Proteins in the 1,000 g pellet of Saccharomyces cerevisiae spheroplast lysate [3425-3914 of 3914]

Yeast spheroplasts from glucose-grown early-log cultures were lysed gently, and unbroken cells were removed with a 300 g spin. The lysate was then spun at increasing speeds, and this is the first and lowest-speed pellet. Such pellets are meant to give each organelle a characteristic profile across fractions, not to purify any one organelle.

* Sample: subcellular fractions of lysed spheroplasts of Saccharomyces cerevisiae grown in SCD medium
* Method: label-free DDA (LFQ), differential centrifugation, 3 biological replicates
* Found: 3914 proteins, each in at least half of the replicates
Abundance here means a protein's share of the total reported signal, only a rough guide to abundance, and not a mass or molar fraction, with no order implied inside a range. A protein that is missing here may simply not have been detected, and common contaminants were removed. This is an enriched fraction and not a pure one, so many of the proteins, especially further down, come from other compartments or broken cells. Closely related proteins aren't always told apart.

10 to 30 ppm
Gene name	Protein id	Name
AI4	P03878	Intron-encoded DNA endonuclease aI4
APD1	P38281	Actin patches distal protein 1
ATX2	Q12067	Metal homeostasis factor ATX2
CAD1	P24813	AP-1-like transcription factor YAP2
DSE4	P53753	Glucan endo-1,3-beta-D-glucosidase 1
GCG1	P32656	Glutathione-specific gamma-glutamylcyclotransferase
GMH1	P36125	Protein GMH1
MAK3	Q03503	N-alpha-acetyltransferase 30
MNT2	P53059	Alpha-1,3-mannosyltransferase MNT2
NEM1	P38757	Nuclear envelope morphology protein 1
NNF1	P47149	Kinetochore-associated protein NNF1
NSE1	Q07913	Non-structural maintenance of chromosomes element 1
OGG1	P53397	N-glycosylase/DNA lyase
PEX6	P33760	Peroxisomal ATPase PEX6
PUS6	P53294	tRNA pseudouridine(31) synthase
RTK1	Q12100	Probable serine/threonine-protein kinase RTK1
SPC25	P40014	Kinetochore protein SPC25
UBP14	P38237	Ubiquitin carboxyl-terminal hydrolase 14
YFR016C	P43597	Uncharacterized protein YFR016C

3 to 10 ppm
Gene	Accession	Protein
ACF2	Q12168	Glucan endo-1,3-beta-D-glucosidase 2
ACK1	Q07622	Activator of C kinase protein 1
ADD37	Q03233	Alpha1-proteinase inhibitor-degradation deficient protein 37
ADD66	P36040	Proteasome assembly chaperone 2
ADI1	Q03677	Acireductone dioxygenase
ADR1	P07248	Regulatory protein ADR1
AEP3	Q12089	ATPase expression protein 3
AFT1	P22149	Iron-regulated transcriptional activator AFT1
AHC1	Q12433	Protein AHC1
AIR2	Q12476	Protein AIR2
AKR2	Q12013	Probable palmitoyltransferase AKR2
ALG7	P07286	UDP-N-acetylglucosamine--dolichyl-phosphate N-acetylglucosaminephosphotransferase
ALY2	P47029	Arrestin-related trafficking adapter 3
ANY1	Q03687	Scramblase ANY1
APC5	Q08683	Anaphase-promoting complex subunit 5
APM1	Q00776	AP-1 complex subunit mu-1-I
APM3	P38153	AP-3 complex subunit mu
APP1	P53933	Phosphatidate phosphatase APP1
ARO9	P38840	Aromatic amino acid aminotransferase 2
ART10	P18634	Arrestin-related trafficking adapter 10
ASH1	P34233	Transcriptional regulatory protein ASH1
ASI2	P53895	Protein ASI2
ASK10	P48361	Activator of SKN7 protein 10
ATC1	Q04005	Protein ATC1/LIC4
ATG18	P43601	Autophagy-related protein 18
ATG40	Q99325	Autophagy-related protein 40
ATP22	P50273	Mitochondrial translation factor ATP22
AVO1	Q08236	Target of rapamycin complex 2 subunit AVO1
AVO2	Q04749	Target of rapamycin complex 2 subunit AVO2
AZF1	P41696	Transcription factor AZF1
BAT2	P47176	Branched-chain-amino-acid aminotransferase, cytosolic
BBP1	Q12365	Spindle pole component BBP1
BCH2	P36122	Protein BCH2
BEM4	P39011	GTPase-GDP dissociation stimulator BEM4
BET4	Q00618	Geranylgeranyl transferase type-2 subunit alpha
BI4	P03879	Intron-encoded RNA maturase bI4
BMT2	P38278	25S rRNA (adenine(2142)-N(1))-methyltransferase
BMT5	P40493	25S rRNA (uridine(2634)-N(3))-methyltransferase
BNA5	Q05979	Kynureninase
BNA7	Q04066	Kynurenine formamidase
BNR1	P40450	BNI1-related protein 1
BOI2	P39969	BEM1-interacting protein 2
BOR1	P53838	Boron transporter 1
BRO1	P48582	Vacuolar-sorting protein BRO1
BRR1	Q99177	Pre-mRNA-splicing factor BRR1
BSC6	Q08280	Bypass of stop codon protein 6
BTS1	Q12051	Geranylgeranyl pyrophosphate synthase BTS1
BUB2	P26448	Mitotic check point protein BUB2
BUB3	P26449	Spindle assembly checkpoint protein BUB3
BUD8	P41698	Bud site selection protein 8
BUR6	P40096	Negative cofactor 2 complex subunit alpha
CAF120	P53836	CCR4-NOT transcriptional complex subunit CAF120
CAR2	P07991	Ornithine aminotransferase
CBF2	P32504	Centromere DNA-binding protein complex CBF3 subunit A
CBS1	P14066	Cytochrome b translational activator protein CBS1, mitochondrial
CDC16	P09798	Anaphase-promoting complex subunit CDC16
CDC25	P04821	Cell division control protein 25
CDC34	P14682	Ubiquitin-conjugating enzyme E2-34 kDa
CDC8	P00572	Thymidylate kinase
CEF1	Q03654	Pre-mRNA-splicing factor CEF1
CGR1	P53188	rRNA-processing protein CGR1
CHA1	P25379	Catabolic L-serine/threonine dehydratase
CHZ1	P40019	Histone H2A.Z-specific chaperone CHZ1
CIA1	Q05583	Cytosolic iron-sulfur protein assembly protein 1
CLB2	P24869	G2/mitotic-specific cyclin-2
CLF1	Q12309	Pre-mRNA-splicing factor CLF1
CMK2	P22517	Calcium/calmodulin-dependent protein kinase II
CNA1	P23287	Serine/threonine-protein phosphatase 2B catalytic subunit A1
COG3	P40094	Conserved oligomeric Golgi complex subunit 3
COG5	P53951	Conserved oligomeric Golgi complex subunit 5
COG6	P53959	Conserved oligomeric Golgi complex subunit 6
COG8	Q04632	Conserved oligomeric Golgi complex subunit 8
COX16	P47081	Cytochrome c oxidase assembly protein COX16, mitochondrial
CRM2	Q12275	Homeostatic regulator of DAG
CTF13	P35203	Centromere DNA-binding protein complex CBF3 subunit C
CTF18	P49956	Chromosome transmission fidelity protein 18
CTF8	P38877	Chromosome transmission fidelity protein 8
CUL3	P53202	Cullin-3
CUS1	Q02554	Cold sensitive U2 snRNA suppressor 1
CYK3	Q07533	Cytokinesis protein 3
DAD2	P36162	DASH complex subunit DAD2
DAS2	Q12084	Putative uridine kinase DAS2
DAT1	P13483	Oligo(A)/oligo(T)-binding protein
DCK1	Q06409	DOCK-like protein 1
DDI1	P40087	DNA damage-inducible protein 1
DGA1	Q08650	Diacylglycerol O-acyltransferase 1
DGR2	P32330	2-deoxy-glucose resistant protein 2
DIA1	P54005	Protein DIA1
DIB1	Q06819	Spliceosomal protein DIB1
DNF3	Q12674	Probable phospholipid-transporting ATPase DNF3
DOC1	P53068	Anaphase-promoting complex subunit DOC1
DOS2	P54858	Protein DOS2
DOT1	Q04089	Histone-lysine N-methyltransferase, H3 lysine-79 specific
DPB3	P27344	DNA polymerase epsilon subunit C
DPH6	Q12429	Diphthine--ammonia ligase
DUR1,2	P32528	Urea amidolyase
EAF1	Q06337	Chromatin modification-related protein EAF1
EAR1	Q03212	Protein EAR1
EAT1	P53208	Ethanol acetyltransferase 1
ECI1	Q05871	3,2-trans-enoyl-CoA isomerase
ECM4	P36156	Glutathione S-transferase omega-like 2
ECT1	P33412	Ethanolamine-phosphate cytidylyltransferase
EFM2	P38347	Protein-lysine N-methyltransferase EFM2
EGH1	P40566	Ergosteryl-beta-glucosidase
ELG1	Q12050	Telomere length regulation protein ELG1
EMI2	Q04409	Putative glucokinase-2
EMP65	P40085	Endoplasmic reticulum membrane protein 65
ENV11	P53246	Late endosome and vacuole interface protein 11
ENV7	Q12003	Serine/threonine-protein kinase ENV7
ESA1	Q08649	Histone acetyltransferase ESA1
ESC8	Q08119	Protein ESC8
FAP1	P53971	FKBP12-associated protein 1
FBP26	P32604	Fructose-2,6-bisphosphatase
FDO1	P40214	Protein FDO1
FIG4	P42837	Polyphosphoinositide phosphatase
FRE8	Q12209	Probable ferric reductase transmembrane component 8
FYV8	P46949	Protein FYV8
FZF1	P32805	Zinc finger protein FZF1
GAL80	P04387	Galactose/lactose metabolism regulatory protein GAL80
GCR1	P07261	Glycolytic genes transcriptional activator GCR1
GEA2	P39993	ARF guanine-nucleotide exchange factor 2
GID8	P40208	GID complex subunit 8
GIS3	Q12418	Protein GIS3
GLO2	Q05584	Hydroxyacylglutathione hydrolase, cytoplasmic isozyme
GON7	P46984	EKC/KEOPS complex subunit GON7
GPB1	Q08886	Guanine nucleotide-binding protein subunit beta 1
GPI1	P53306	Phosphatidylinositol N-acetylglucosaminyltransferase subunit GPI1
GPM3	Q12326	Phosphoglycerate mutase 3
GRC3	Q07845	Polynucleotide 5'-hydroxyl-kinase GRC3
GRE2	Q12068	NADPH-dependent methylglyoxal reductase GRE2
GYL1	Q04322	Probable GTPase-activating protein GYL1
GYP1	Q08484	GTPase-activating protein GYP1
HAL9	Q12180	Halotolerance protein 9
HAP5	Q02516	Transcriptional activator HAP5
HCS1	P34243	DNA polymerase alpha-associated DNA helicase A
HDA3	Q06623	HDA1 complex subunit 3
HIS2	P38635	Histidinol-phosphatase
HIT1	P46973	Protein HIT1
HLR1	Q04429	Protein HLR1
HSE1	P38753	Class E vacuolar protein-sorting machinery protein HSE1
HSK3	P69852	DASH complex subunit HSK3
HSP31	Q04432	Glutathione-independent glyoxalase HSP31
HUA2	Q12134	Protein HUA2
HUT1	Q12520	UDP-galactose transporter homolog 1
HYM1	P32464	Protein HYM1
IAH1	P41734	Isoamyl acetate-hydrolyzing esterase
IFH1	P39520	Protein IFH1
IGO1	P53897	mRNA stability protein IGO1
IRA1	P18963	Inhibitory regulator protein IRA1
IRA2	P19158	Inhibitory regulator protein IRA2
IRC25	Q07951	Proteasome chaperone 3
IRC3	Q06683	Putative ATP-dependent helicase IRC3
IRC5	P43610	Uncharacterized ATP-dependent helicase IRC5
IST3	P40565	U2 snRNP component IST3
ISY1	P21374	Pre-mRNA-splicing factor ISY1
JJJ1	P53863	J protein JJJ1
JJJ2	P46997	J protein JJJ2
KAP114	P53067	Importin subunit beta-5
KAR1	P11927	Cell division control protein KAR1
KCH1	P47114	Low affinity K(+) transporter 1
KCS1	Q12494	Inositol hexakisphosphate kinase 1
KIN1	P13185	Serine/threonine protein kinase KIN1
KIN28	P06242	Serine/threonine-protein kinase KIN28
KIP2	P28743	Kinesin-like protein KIP2
KTR5	P53966	Probable mannosyltransferase KTR5
LDB19	Q12502	Protein LDB19
LEC1	Q06839	PX domain-containing protein LEC1
LEU3	P08638	Regulatory protein LEU3
LSB5	P25369	LAS seventeen-binding protein 5
LST7	P53237	Protein LST7
LUC7	Q07508	Protein LUC7
LYS14	P40971	Lysine biosynthesis regulatory protein LYS14
MAK10	Q02197	N-alpha-acetyltransferase 35, NatC auxiliary subunit
MCM10	P32354	Minichromosome maintenance protein 10
MDM1	Q01846	Structural protein MDM1
MDR1	P53258	GTPase-activating protein GYP2
MDS3	P53094	Negative regulator of sporulation MDS3
MEC1	P38111	Serine/threonine-protein kinase MEC1
MET10	P39692	Sulfite reductase [NADPH] flavoprotein component
MET12	P46151	Methylenetetrahydrofolate reductase 1
MET8	P15807	Siroheme biosynthesis protein MET8
MFG1	Q07684	Morphogenetic regulator of filamentous growth protein 1
MGS1	P40151	DNA-dependent ATPase MGS1
MGT1	P26188	Methylated-DNA--protein-cysteine methyltransferase
MHO1	P47085	MEMO1 family protein MHO1
MIM2	Q3E798	Mitochondrial import protein 2
MME1	Q03829	Mitochondrial magnesium exporter 1
MOG1	P47123	Nuclear import protein MOG1
MPP6	P53725	M-phase phosphoprotein 6 homolog
MPS2	P53159	Monopolar spindle protein 2
MRE11	P32829	Double-strand break repair protein MRE11
MRL1	Q06815	Mannose 6-phosphate receptor-like protein 1
MRM2	P53123	rRNA methyltransferase 2, mitochondrial
MRX5	P47007	MIOREX complex component 5
MSH3	P25336	DNA mismatch repair protein MSH3
MSL1	P40567	U2 small nuclear ribonucleoprotein B''
MSN5	P52918	Protein MSN5
MSS1	P32559	tRNA modification GTPase MSS1, mitochondrial
MTR10	Q99189	mRNA transport regulator MTR10
NAF1	P53919	H/ACA ribonucleoprotein complex non-core subunit NAF1
NAR1	P23503	Cytosolic Fe-S cluster assembly factor NAR1
NBP35	P52920	Cytosolic Fe-S cluster assembly factor NBP35
NCS6	P53088	Cytoplasmic tRNA 2-thiolation protein 1
NGL2	Q03264	RNA exonuclease NGL2
NMD2	P38798	Nonsense-mediated mRNA decay protein 2
NMD5	P46970	Nonsense-mediated mRNA decay protein 5
NNR2	P36059	ATP-dependent (S)-NAD(P)H-hydrate dehydratase
NOP19	P53317	Nucleolar protein 19
NPR2	P39923	Nitrogen permease regulator 2
NPR3	P38742	Nitrogen permease regulator 3
NSE4	P43124	Non-structural maintenance of chromosome element 4
NSE5	Q03718	Non-structural maintenance of chromosome element 5
OAF1	P39720	Oleate-activated transcription factor 1
OCA4	P25366	Protein OCA4
OKP1	P53298	Inner kinetochore subunit OKP1
ORC2	P32833	Origin recognition complex subunit 2
ORC3	P54790	Origin recognition complex subunit 3
ORC6	P38826	Origin recognition complex subunit 6
OTU1	P43558	Ubiquitin thioesterase OTU1
OXP1	P28273	5-oxoprolinase
PAH1	P32567	Phosphatidic acid phosphohydrolase 1
PAN2	P53010	PAN2-PAN3 deadenylation complex catalytic subunit PAN2
PCL6	P40038	PHO85 cyclin-6
PDC2	P32896	Protein PDC2
PDE1	P22434	3',5'-cyclic-nucleotide phosphodiesterase 1
PEP12	P32854	Syntaxin PEP12
PEP7	P32609	Vacuolar segregation protein PEP7
PER33	Q12144	Pore and endoplasmic reticulum protein of 33 kDa
PET130	P47065	Protein PET130
PET20	Q99373	Protein PET20, mitochondrial
PEX1	P24004	Peroxisomal ATPase PEX1
PEX10	Q05568	Peroxisome biogenesis factor 10
PEX2	P32800	Peroxisomal biogenesis factor 2
PEX7	P39108	Peroxisomal targeting signal 2 receptor
PHD1	P36093	Putative transcription factor PHD1
PHO3	P24031	Constitutive acid phosphatase
PHO4	P07270	Phosphate system positive regulatory protein PHO4
PIH1	P38768	Protein interacting with Hsp90 1
PIK1	P39104	Phosphatidylinositol 4-kinase PIK1
PKH1	Q03407	Serine/threonine-protein kinase PKH1
PLB2	Q03674	Lysophospholipase 2
PLP1	Q04004	Phosducin-like protein 1
POL31	P46957	DNA polymerase delta small subunit
POL32	P47110	DNA polymerase delta subunit 3
POP1	P41812	Ribonucleases P/MRP protein subunit POP1
PPH3	P32345	Serine/threonine-protein phosphatase 4 catalytic subunit
PRP28	P23394	Pre-mRNA-splicing ATP-dependent RNA helicase PRP28
PRP46	Q12417	Pre-mRNA-splicing factor PRP46
PRP9	P19736	Pre-mRNA-splicing factor PRP9
PSD2	P53037	Phosphatidylserine decarboxylase proenzyme 2
PSF2	P40359	DNA replication complex GINS protein PSF2
PSK2	Q08217	Serine/threonine-protein kinase PSK2
PSY2	P40164	Serine/threonine-protein phosphatase 4 regulatory subunit 3
PSY4	P38193	Serine/threonine-protein phosphatase 4 regulatory subunit 2
PTC1	P35182	Protein phosphatase 2C homolog 1
PXP1	P39994	2-hydroxyacyl-CoA lyase
PZF1	P39933	Transcription factor IIIA
RAD16	P31244	DNA repair protein RAD16
RAD5	P32849	DNA repair protein RAD5
RAD50	P12753	DNA repair protein RAD50
RAD7	P06779	DNA repair protein RAD7
RAM1	P22007	Protein farnesyltransferase subunit beta
RAM2	P29703	Protein farnesyltransferase/geranylgeranyltransferase type-1 subunit alpha
RAV1	P47104	Regulator of V-ATPase in vacuolar membrane protein 1
RAV2	Q03956	Regulator of V-ATPase in vacuolar membrane protein 2
RBK1	P25332	Ribokinase
RCY1	P39531	Recyclin-1
RGA2	Q06407	Rho-type GTPase-activating protein 2
RGD2	P43556	Rho-GTPase-activating protein RGD2
RHB1	P25378	GTP-binding protein RHB1
RIB2	Q12362	Bifunctional protein RIB2
RIC1	P40395	Guanine nucleotide exchange factor subunit RIC1
RIM20	Q12033	pH-response regulator protein palA/RIM20
RKM4	Q12504	Ribosomal lysine N-methyltransferase 4
RLM1	Q12224	Transcription factor RLM1
RMI1	Q02685	RecQ-mediated genome instability protein 1
RNH201	P53942	Ribonuclease H2 subunit A
RNH203	Q12338	Ribonuclease H2 subunit C
ROM2	P51862	RHO1 GDP-GTP exchange protein 2
RRD1	P40454	Serine/threonine-protein phosphatase 2A activator 1
RRD2	Q12461	Serine/threonine-protein phosphatase 2A activator 2
RRM3	P38766	ATP-dependent DNA helicase RRM3
RRT2	P38332	Diphthine methyltransferase
RTC1	Q08281	Restriction of telomere capping protein 1
RTS2	P40962	Zinc finger protein RTS2
SAD1	P43589	Pre-mRNA-splicing factor SAD1
SAK1	P38990	SNF1-activating kinase 1
SAP185	P40856	SIT4-associating protein SAP185
SAP30	P38429	Transcriptional regulatory protein SAP30
SAS4	Q04003	Something about silencing protein 4
SAS5	Q99314	Something about silencing protein 5
SAW1	P39735	Single-strand annealing weakened protein 1
SBE2	P42223	Protein SBE2
SBE22	P38814	Protein SBE22
SCC2	Q04002	Sister chromatid cohesion protein 2
SCC4	P40090	MAU2 chromatid cohesion factor homolog
SDS24	P38314	Protein SDS24
SEC2	P17065	Rab guanine nucleotide exchange factor SEC2
SET1	P38827	Histone-lysine N-methyltransferase, H3 lysine-4 specific
SET5	P38890	Histone-lysine N-methyltransferase SET5
SFP1	P32432	Transcription factor SFP1
SGE1	P33335	Protein SGE1
SGT1	Q08446	Protein SGT1
SIP1	P32578	SNF1 protein kinase subunit beta-1
SKG3	Q06315	Protein SKG3
SKI7	Q08491	Superkiller protein 7
SKP2	P42843	F-box protein SKP2
SLM2	P53955	Phosphatidylinositol 4,5-bisphosphate-binding protein SLM2
SLU7	Q02775	Pre-mRNA-splicing factor SLU7
SMC5	Q08204	Structural maintenance of chromosomes protein 5
SMF2	P38778	Manganese transporter SMF2
SMY1	P32364	Kinesin-related protein SMY1
SNF11	P38956	Transcription regulatory protein SNF11
SNF3	P10870	Low glucose sensor SNF3
SNG1	P46950	Nitrosoguanidine resistance protein SNG1
SNU56	Q03782	56 kDa U1 small nuclear ribonucleoprotein component
SNX41	Q04053	Sorting nexin-41
SOK1	P40317	Protein SOK1
SOL1	P50278	6-phosphogluconolactonase-like protein 1
SPC24	Q04477	Kinetochore protein SPC24
SPC72	P39723	Gamma tubulin complex adapter SPC72
SPC98	P53540	Spindle pole body component SPC98
SPE1	P08432	Ornithine decarboxylase
SPO73	P40031	Sporulation-specific protein 73
SPP1	Q03012	COMPASS component SPP1
SPP41	P38904	Protein SPP41
SRB8	P25648	Mediator of RNA polymerase II transcription subunit 12
SRL2	Q12020	Protein SRL2
SRN2	Q99176	Protein SRN2
SSN2	P38931	Mediator of RNA polymerase II transcription subunit 13
SSU1	P41930	Sulfite efflux pump SSU1
SSY5	P47002	SPS-sensor serine protease component SSY5
STE11	P23561	Serine/threonine-protein kinase STE11
STP22	P25604	Suppressor protein STP22 of temperature-sensitive alpha-factor receptor and arginine permease
SUR1	P33300	Mannosyl phosphorylinositol ceramide synthase SUR1
SWA2	Q06677	Auxilin-like clathrin uncoating factor SWA2
SWC5	P38326	SWR1-complex protein 5
SWC7	Q06707	SWR1-complex protein 7
SWD1	P39706	COMPASS component SWD1
SWD3	P38123	COMPASS component SWD3
TAD1	P53065	tRNA-specific adenosine deaminase 1
TAE1	P38340	Alpha N-terminal protein methyltransferase 1
TCA17	P32613	TRAPP-associated protein TCA17
TDA11	P38854	Topoisomerase I damage affected protein 11
TDH1	P00360	Glyceraldehyde-3-phosphate dehydrogenase 1
TEA1	P47988	TY1 enhancer activator
TEL2	P53038	Telomere length regulation protein TEL2
TEM1	P38987	Protein TEM1
TGS1	Q12052	Trimethylguanosine synthase
THP1	Q08231	Nuclear mRNA export protein THP1
TIP41	Q12199	Type 2A phosphatase activator TIP41
TMN2	Q04562	Transmembrane 9 superfamily member 2
TOP3	P13099	DNA topoisomerase 3
TRE2	Q08693	Putative zinc metalloprotease TRE2
TRI1	Q05024	Protein TRI1
TRK1	P12685	High-affinity potassium transport protein
TRM10	Q12400	tRNA (guanine(9)-N1)-methyltransferase
TRM732	Q03496	tRNA (32-2'-O)-methyltransferase regulator TRM732
TRM9	P49957	tRNA (carboxymethyluridine(34)-5-O)-methyltransferase
TRS130	Q03660	Trafficking protein particle complex II-specific subunit 130
TRS23	Q03784	Trafficking protein particle complex subunit 23
TRS65	P32893	Trafficking protein particle complex II-specific subunit 65
TRS85	P46944	Trafficking protein particle complex III-specific subunit 85
TSC11	P40061	Target of rapamycin complex 2 subunit TSC11
TUL1	P36096	Transmembrane E3 ubiquitin-protein ligase 1
TUS1	Q06412	Rho1 guanine nucleotide exchange factor TUS1
TYW3	P53177	tRNA wybutosine-synthesizing protein 3
UAF30	Q08747	Upstream activation factor subunit UAF30
UBA2	P52488	Ubiquitin-activating enzyme E1-like
UBA4	P38820	Adenylyltransferase and sulfurtransferase UBA4
UBP12	P39538	Ubiquitin carboxyl-terminal hydrolase 12
UBP15	P50101	Ubiquitin carboxyl-terminal hydrolase 15
UBP5	P39944	Ubiquitin carboxyl-terminal hydrolase 5
UBX3	Q12229	UBX domain-containing protein 3
UBX6	P47049	UBX domain-containing protein 6
UFD4	P33202	Ubiquitin fusion degradation protein 4
UFO1	Q04511	Ubiquitin ligase complex F-box protein UFO1
ULS1	Q08562	ATP-dependent helicase ULS1
URA8	P38627	CTP synthase 2
URC2	Q04411	Uracil catabolism protein 2
URH1	Q04179	Uridine nucleosidase
URK1	P27515	Uridine kinase
VHR1	P40522	Transcription factor VHR1
VID30	P53076	GID complex subunit 1
VPS3	P23643	Vacuolar protein sorting-associated protein 3
VPS38	Q05919	Vacuolar protein sorting-associated protein 38
VPS53	P47061	Vacuolar protein sorting-associated protein 53
VPS70	P47161	Vacuolar protein sorting-associated protein 70
VPS75	P53853	Vacuolar protein sorting-associated protein 75
VPS8	P39702	Vacuolar protein sorting-associated protein 8
VTA1	Q06263	Vacuolar protein sorting-associated protein VTA1
WSC2	P53832	Cell wall integrity and stress response component 2
YAK1	P14680	Dual specificity protein kinase YAK1
YAP3	P38749	AP-1-like transcription factor YAP3
YBP2	P53169	YAP1-binding protein 2
YBR056W	P38081	Uncharacterized glycosyl hydrolase YBR056W
YBR138C	P38277	Uncharacterized protein YBR138C
YBR225W	P38321	Uncharacterized protein YBR225W
YCR061W	P25639	Uncharacterized membrane protein YCR061W
YDL144C	Q07589	Uncharacterized protein YDL144C
YDR239C	Q03780	Uncharacterized protein YDR239C
YDR338C	Q05497	Uncharacterized transporter YDR338C
YDR444W	Q04093	Putative lipase YDR444W
YEL1	P34225	Guanine-nucleotide exchange factor YEL1
YER152C	P10356	Uncharacterized protein YER152C
YGK1	P53144	5'-deoxynucleotidase YGK1
YGL039W	P53183	Putative uncharacterized oxidoreductase YGL039W
YGR111W	P53265	Uncharacterized protein YGR111W
YGR122W	P53272	Uncharacterized protein YGR122W
YHR122W	P38829	MIP18 family protein YHR122W
YHR202W	P38887	Uncharacterized protein YHR202W
YJL068C	P40363	S-formylglutathione hydrolase
YJR011C	P47086	Uncharacterized protein YJR011C
YJR142W	P47173	Uncharacterized protein YJR142W
YKL069W	P36088	Free methionine-R-sulfoxide reductase
YKL075C	P36083	Uncharacterized protein YKL075C
YKL091C	P33324	CRAL-TRIO domain-containing protein YKL091C
YLL054C	Q12244	Uncharacterized transcriptional regulatory protein YLL054C
YLR173W	Q06247	Putative uncharacterized protein YLR173W
YMD8	Q03697	Putative nucleotide-sugar transporter YMD8
YML079W	Q03629	Uncharacterized protein YML079W
YML131W	Q03102	Uncharacterized membrane protein YML131W
YNG2	P38806	Chromatin modification-related protein YNG2
YNL040W	P53960	Putative alanyl-tRNA editing protein alaX
YOL036W	Q08206	Uncharacterized protein YOL036W
YOL075C	Q08234	Uncharacterized ABC transporter ATP-binding protein/permease YOL075C
YPL109C	Q02981	ABC1 family protein YPL109C, mitochondrial
YPL150W	Q12152	Putative serine/threonine-protein kinase YPL150W
YPR089W	O13585	Dilute domain-containing protein YPR089W
YPR127W	Q06494	Putative pyridoxal reductase
YRB30	P53107	Ran-specific GTPase-activating protein 30
YUH1	P35127	Ubiquitin carboxyl-terminal hydrolase YUH1
ZNG1	P53729	Zinc-regulated GTPase metalloprotein activator 1

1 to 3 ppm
Gene	Accession	Protein name
ALD2	P47771	Aldehyde dehydrogenase [NAD(P)+] 1
ARO10	Q06408	Transaminated amino acid decarboxylase
ATG26	Q06321	Sterol 3-beta-glucosyltransferase
BUD31	P25337	Pre-mRNA-splicing factor BUD31
CCC2	P38995	Copper-transporting ATPase
CHS6	P40955	Chitin biosynthesis protein CHS6
CUE3	P53137	RQC trigger complex subunit CUE3
DCC1	P25559	Sister chromatid cohesion protein DCC1
DSC2	Q08232	DSC E3 ubiquitin ligase complex subunit 2
DSD1	P53095	D-serine dehydratase
DUF1	Q99247	DUB-associated factor 1
GDE1	Q02979	Glycerophosphocholine phosphodiesterase GDE1
GOR1	P53839	Glyoxylate reductase 1
GPN2	Q08726	GPN-loop GTPase 2
GSH1	P32477	Glutamate--cysteine ligase
INM1	P38710	Inositol monophosphatase 1
ISN1	Q99312	IMP-specific 5'-nucleotidase 1
MUK1	Q02866	Protein MUK1
PET122	P10355	Protein PET122, mitochondrial
PPM2	Q08282	tRNA wybutosine-synthesizing protein 4
RAD2	P07276	DNA repair protein RAD2
RAD9	P14737	DNA repair protein RAD9
RGP1	P16664	Guanine nucleotide exchange factor subunit RGP1
ROD1	Q02805	Protein ROD1
RQT4	P36119	RQC trigger complex subunit RQT4
SHE4	P51534	SWI5-dependent HO expression protein 4
SHQ1	P40486	Protein SHQ1
SLH1	P53327	RQC trigger complex helicase SLH1
SMC6	Q12749	Structural maintenance of chromosomes protein 6
UTR1	P21373	NAD(+) kinase
VPS27	P40343	Vacuolar protein sorting-associated protein 27
VPS51	P36116	Vacuolar protein sorting-associated protein 51
VPS52	P39904	Vacuolar protein sorting-associated protein 52
VPS54	Q12071	Vacuolar protein sorting-associated protein 54
VPS9	P54787	Vacuolar protein sorting-associated protein 9
YDR248C	Q03786	Probable gluconokinase
YGL159W	P53110	Uncharacterized protein YGL159W

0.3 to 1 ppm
Gene	Accession	Protein name
LAA1	P39526	AP-1 accessory protein LAA1